## MED4 – Mediator of RNA polymerase II transcription subunit 4 in Homo sapiens (entries 1 to 181 of 363)

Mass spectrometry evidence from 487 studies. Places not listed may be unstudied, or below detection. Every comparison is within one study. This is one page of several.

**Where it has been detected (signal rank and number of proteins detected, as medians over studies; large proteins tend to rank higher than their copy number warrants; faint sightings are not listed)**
aortic smooth muscle cells: no. 1100 of 5300 (1 study)
olfactory neuroepithelial cells: no. 1000 of 2900 (1 study)
AMO-1 cells: no. 1700 of 5300 (1 study)
BeWo b30 cells: no. 1600 of 4000 (1 study)
UM-UC-3 cells: no. 1900 of 5200 (1 study)
KYSE-270 cells: no. 2500 of 8300 (1 study)
T-ALL cells: no. 2400 of 7500 (1 study)
Flp-In 293 cells: no. 2500 of 7700 (1 study)
hESC-derived organoids: no. 2400 of 7200 (1 study)
D283 Med cells: no. 2900 of 9600 (1 study)
iPSC-derived cardiac cells: no. 2500 of 6800 (1 study)
Flp-In T-REx 293 cells: no. 2700 of 8300 (1 study)
Kasumi-1 cells: no. 1600 of 3000 (1 study)
NCI-H23 cells: no. 2300 of 6100 (2 studies, 1900 to 2800)
HMC3 cells: no. 2700 of 8100 (2 studies, 2400 to 3000)
TIG-3 cells: no. 2500 of 6700 (1 study)
ABC-1 cells: no. 1800 of 3300 (1 study)
cancer cell lines: no. 2600 of 6900 (2 studies, 2300 to 2900)
lymphoma cell lines: no. 3000 of 9100 (1 study)
SU.86.86 cells: no. 2800 of 7900 (1 study)
DLD-1 cells: no. 3000 of 8900 (3 studies, 2500 to 4300)
leukemic stem/progenitor cells: no. 2800 of 7800 (1 study)
H1299 cells: no. 2800 of 7300 (3 studies, 2400 to 4500)
neutrophils: no. 2000 of 3800 (2 studies, 1200 to 2900)
pancreas: no. 2600 of 6200 (1 study)
RC-K8 cells: no. 2900 of 7800 (1 study)
HEK293T cells: no. 2700 of 6300 (28 studies, middle half 2300 to 3200)
NALM-6 cells: no. 3000 of 8100 (1 study)
Merkel cell carcinoma xenograft tumor (Homo sapiens with Mus musculus): no. 3500 of 11000 (1 study)
HEK293T cells (Homo sapiens with Severe acute respiratory syndrome coronavirus 2): no. 2500 of 5200 (1 study)
HaCaT cells (Homo sapiens with Human alphaherpesvirus 1): no. 2600 of 5800 (1 study)
MEL202 R625G-DEG cells: no. 3000 of 7900 (1 study)
PNT1A cells: no. 2500 of 5300 (1 study)
MOLT-4 cells: no. 2700 of 5600 (2 studies, 2600 to 2800)
colon cancer cells: no. 2800 of 6100 (1 study)
2-cell embryo: no. 2800 of 6100 (1 study)
HMy2.C1R cells: no. 3200 of 7700 (1 study)
SW480 and SW620 cells: no. 2200 of 3700 (1 study)
OCI-AML2 cells: no. 2400 of 4400 (1 study)
IMR-90 cells: no. 3200 of 7500 (1 study)
melanoma cells: no. 3200 of 7400 (1 study)
hepatocytes: no. 2600 of 4800 (2 studies, 1600 to 3500)
mobilized peripheral blood CD34+ cells: no. 3400 of 8300 (1 study)
A549 cells (Homo sapiens with Severe acute respiratory syndrome coronavirus 2): no. 2700 of 5500 (2 studies, 1800 to 3700)
LM2 cells: no. 3200 of 7400 (1 study)
hematopoietic stem cells: no. 2200 of 3500 (1 study)
EBC-1 cells: no. 2600 of 5000 (2 studies, 1500 to 3700)
OV81.2 cells: no. 3200 of 7200 (1 study)
A549 cells (Homo sapiens with Simian adenovirus Y25 with Severe acute respiratory syndrome coronavirus 2): no. 3000 of 6400 (1 study)
KMS-34 cells: no. 2600 of 4700 (1 study)
OVCAR-3 cells: no. 3500 of 8700 (2 studies, 2800 to 4300)
CHME3 cells: no. 2300 of 3800 (1 study)
HUVEC-CS cells: no. 2900 of 5900 (1 study)
A431 cells: no. 3400 of 8000 (2 studies, 2400 to 4400)
telencephalic organoids: no. 3000 of 5900 (1 study)
stem cell-derived islets: no. 2600 of 4700 (1 study)
A549 cells (Homo sapiens with Human adenovirus C serotype 5): no. 2900 of 5600 (1 study)
HAP1 cells: no. 3300 of 7100 (9 studies, middle half 3000 to 3900)
TT cells: no. 3500 of 8100 (1 study)
T24 cells: no. 3000 of 6100 (2 studies, 1500 to 4600)
cancer-associated fibroblasts: no. 3100 of 6400 (1 study)
HSC-6 cells: no. 2200 of 3200 (1 study)
colon goblet cells: no. 3200 of 6800 (1 study)
PEO1 cells: no. 3100 of 6300 (1 study)
PC-3 cells: no. 3200 of 6400 (5 studies, 2500 to 4500)
CD4+ T cells: no. 3500 of 7700 (2 studies, 3400 to 3500)
MAST109 cells: no. 3700 of 8700 (1 study)
Jurkat cells: no. 3200 of 6500 (15 studies, middle half 2400 to 3600)
T-REx-293 cells: no. 3400 of 7100 (2 studies, 3100 to 3600)
SaOS-2 cells: no. 2900 of 5400 (2 studies, 2600 to 3300)
AC16 cells: no. 3200 of 6500 (2 studies, 2500 to 3900)
U1 cells (Homo sapiens with Human immunodeficiency virus 1): no. 3200 of 6400 (1 study)
SK-N-BE(2) cells: no. 3300 of 6800 (2 studies, 2800 to 3800)
prostate cancer cells: no. 3900 of 9600 (1 study)
HEK293 Flp-In cells: no. 3700 of 8400 (1 study)
SK-MEL-28 cells: no. 4200 of 11000 (1 study)
PeTa cells: no. 2400 of 3700 (1 study)
Mast97 cells: no. 3800 of 8700 (1 study)
Ramos cells: no. 3300 of 6600 (3 studies, 2500 to 3300)
SK-N-BE(2)-C cells: no. 2800 of 4700 (1 study)
colorectal cancer organoids: no. 3300 of 6300 (2 studies, 2500 to 4000)
embryoid bodies: no. 3500 of 7200 (1 study)
HK-2 cells: no. 2800 of 4600 (2 studies, 2700 to 2900)
MV4-11 cells: no. 3500 of 7000 (4 studies, 2900 to 4100)
A549 cells (Homo sapiens with Influenza A virus): no. 3800 of 8600 (3 studies, 3400 to 4400)
soleus muscle: no. 2500 of 3600 (1 study)
skin organoid epidermis: no. 3500 of 7100 (1 study)
HL-60 cells: no. 3100 of 5600 (2 studies, 3000 to 3300)
U-937 cells: no. 3400 of 6400 (3 studies, 3100 to 3900)
Huh7 xenograft tumor (Homo sapiens with Mus musculus): no. 2800 of 4400 (1 study)
MDA-MB-415 cells: no. 2700 of 4000 (1 study)
KM12 cells: no. 3500 of 6700 (1 study)
AML cells: no. 3400 of 6600 (1 study)
diffuse intrinsic pontine glioma cells: no. 2600 of 3800 (1 study)
induced pluripotent stem cells: no. 3700 of 7800 (11 studies, middle half 3100 to 4000)
peripheral blood AML blasts: no. 3200 of 5500 (1 study)
COR-L24 cells: no. 3900 of 8500 (1 study)
KCNR cells: no. 4000 of 8700 (1 study)
BT-549 cells: no. 3300 of 6100 (2 studies, 3000 to 3700)
H460 cells: no. 3400 of 6500 (1 study)
Caco-2 cells: no. 3500 of 6800 (3 studies, 2700 to 4300)
MDA-MB-231 cells: no. 3300 of 5900 (13 studies, middle half 2900 to 3800)
urothelial tumor cells: no. 2600 of 3700 (1 study)
Ewing sarcoma xenograft tumors (Homo sapiens with Mus musculus): no. 3200 of 5600 (1 study)
EGI-1 cells: no. 3300 of 5800 (1 study)
mesenchymal stem cells: no. 3600 of 6900 (2 studies, 2800 to 4300)
cultured breast cell line: no. 3600 of 6900 (1 study)
fibroblasts (Homo sapiens with Human betaherpesvirus 5): no. 3600 of 6900 (1 study)
BT-20 cells: no. 3300 of 6000 (2 studies, 2700 to 4000)
K562 cells: no. 3600 of 6900 (16 studies, middle half 2900 to 4200)
HCT116 cells: no. 3500 of 6700 (14 studies, middle half 3100 to 4300)
liver: no. 3000 of 4900 (3 studies, 1700 to 4800)
stem cell-derived cerebral organoids: no. 3200 of 5600 (1 study)
HFFF2 cells (Homo sapiens with Human betaherpesvirus 5): no. 3600 of 6800 (1 study)
B cells: no. 3000 of 4900 (2 studies, 1800 to 4300)
VL-17A cells: no. 3400 of 6100 (1 study)
H4 cells: no. 3100 of 5100 (1 study)
SW1463 cells: no. 4100 of 8600 (1 study)
neurons: no. 3300 of 5800 (1 study)
SW480 cells: no. 3600 of 6900 (7 studies, 2600 to 5000)
THP-1 cells: no. 3300 of 5500 (8 studies, middle half 2900 to 3500)
Huh7 cells (Homo sapiens with SARS coronavirus): no. 3500 of 6500 (1 study)
MEG-01 cells: no. 3800 of 7400 (1 study)
Hs 578T cells: no. 3300 of 5500 (1 study)
N/TERT-1 keratinocytes: no. 3700 of 6900 (1 study)
Huh7 cells: no. 3900 of 7900 (6 studies, 2500 to 5500)
hTERT RPE-1 cells: no. 3900 of 7800 (2 studies)
colon organoids: no. 3900 of 7500 (1 study)
LS1034 cells: no. 4000 of 7900 (1 study)
iPSC-derived cardiomyocytes: no. 3500 of 6200 (3 studies, 1700 to 4300)
neural stem cells: no. 4100 of 8400 (2 studies, 3800 to 4400)
QBI-293 cells: no. 3700 of 7000 (1 study)
WaGa cells (Homo sapiens with Merkel cell polyomavirus): no. 2900 of 4200 (1 study)
HEK293 cells: no. 3700 of 6900 (30 studies, middle half 2800 to 4200)
MDA-MB-468 cells: no. 4100 of 8200 (2 studies, 3800 to 4400)
HFFF-TERT fibroblasts (Homo sapiens with human cytomegalovirus): no. 3400 of 5800 (1 study)
AC16 cells (Homo sapiens with Severe acute respiratory syndrome coronavirus 2): no. 3000 of 4400 (1 study)
double-positive cells: no. 3400 of 5800 (1 study)
MM.1S cells: no. 3800 of 6900 (4 studies, 3100 to 4700)
22Rv1 cells: no. 3400 of 5600 (4 studies, 2800 to 4400)
tumor pericytes: no. 3400 of 5600 (1 study)
fibroblasts: no. 3900 of 7300 (3 studies, 2600 to 4500)
SK-MEL-239 cells: no. 3100 of 4700 (1 study)
MIA PaCa-2 cells: no. 3700 of 6500 (6 studies, 3300 to 4800)
neural progenitor cells: no. 3700 of 6500 (4 studies, 1500 to 4600)
TEX cells: no. 3700 of 6800 (1 study)
OVCAR-8 cells: no. 3700 of 6600 (1 study)
cervical squamous cell carcinoma cells: no. 3600 of 6300 (1 study)
HepG2 cells: no. 3900 of 7400 (12 studies, middle half 3100 to 4400)
SH-SY5Y cells: no. 4000 of 7500 (11 studies, middle half 3800 to 4400)
SEM cells: no. 4100 of 8100 (1 study)
transplanted colon organoids: no. 3800 of 6700 (1 study)
HaCaT cells: no. 4200 of 8400 (3 studies, 2500 to 4900)
1321N1 cells: no. 4800 of 11000 (1 study)
OV231 cells: no. 3900 of 7200 (1 study)
embryonic stem cells: no. 3900 of 7200 (5 studies, 3300 to 5100)
SET-2 cells: no. 3500 of 5900 (1 study)
cardiac organoids: no. 3700 of 6600 (1 study)
HEK293A cells: no. 3000 of 4400 (1 study)
PSN1 cells: no. 4300 of 8900 (1 study)
adrenal gland: no. 3700 of 6300 (1 study)
glioma stem cells: no. 4300 of 8500 (2 studies, 4000 to 4500)
fibroblasts (Homo sapiens with Murine respirovirus): no. 4000 of 7300 (1 study)
U2OS cells: no. 3800 of 6700 (11 studies, middle half 3200 to 4300)
iPSC-derived neural cells: no. 4200 of 8300 (1 study)
SUM159PT cells: no. 3800 of 6800 (2 studies, 2900 to 4700)
LX-2 cells: no. 4000 of 7300 (2 studies, 3600 to 4300)
MCF-7 cells: no. 3700 of 6400 (15 studies, middle half 3100 to 4200)
BT-474 cells: no. 3600 of 6100 (3 studies, 3200 to 4000)
T47D cells: no. 3300 of 5200 (2 studies, 2900 to 3700)
peripheral blood leukemia cells: no. 3500 of 5600 (3 studies, 3300 to 3500)
MCF7 and T47D cells: no. 4000 of 7400 (1 study)
iPSC-derived macrophages: no. 4500 of 9100 (1 study)
NCI-H660 cells: no. 4500 of 9500 (1 study)
A549 cells: no. 4000 of 7300 (16 studies, middle half 3500 to 4400)
A375 cells: no. 3800 of 6500 (8 studies, middle half 3500 to 4000)
LM3 cells: no. 3400 of 5300 (1 study)
SNU-C5 cells (Homo sapiens with Escherichia coli): no. 4500 of 9100 (1 study)
NT2-D1 cells: no. 3300 of 4800 (1 study)
OCI-Ly1 cells: no. 4200 of 7900 (1 study)
HT-1080 cells: no. 4300 of 8200 (3 studies, 3200 to 4600)